**TCDM_05764 – protein-synthesizing GTPase in Trypanosoma cruzi**

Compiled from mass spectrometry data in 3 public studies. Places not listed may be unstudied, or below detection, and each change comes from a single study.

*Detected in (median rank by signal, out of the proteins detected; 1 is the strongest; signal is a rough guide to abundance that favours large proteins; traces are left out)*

- cultured cells  #450 of 1900 (1 study)
- cultured cells  #620 of 3200 (3 studies, 300 to 1700)
- cultured cells (Trypanosoma cruzi with Rattus norvegicus)  #1600 of 3100 (1 study)

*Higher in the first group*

- Trypanosoma cruzi Sylvio X10 metacyclic trypomastigotes purified from culture vs Trypanosoma cruzi Sylvio X10 epimastigotes from axenic culture; metacyclic trypomastigotes vs epimastigotes: 1.9× (n=4)
- Trypanosoma cruzi Sylvio X10 amastigotes purified from infected H9-C2 cardiomyocyte cultures vs Trypanosoma cruzi Sylvio X10 epimastigotes from axenic culture; amastigotes vs epimastigotes: 1.9× (n=4)
- Trypanosoma cruzi Sylvio X10 cell culture-derived trypomastigotes from infected H9-C2 cardiomyocyte cultures vs Trypanosoma cruzi Sylvio X10 epimastigotes from axenic culture; cell-derived trypomastigotes vs epimastigotes: 2.9× (n=4)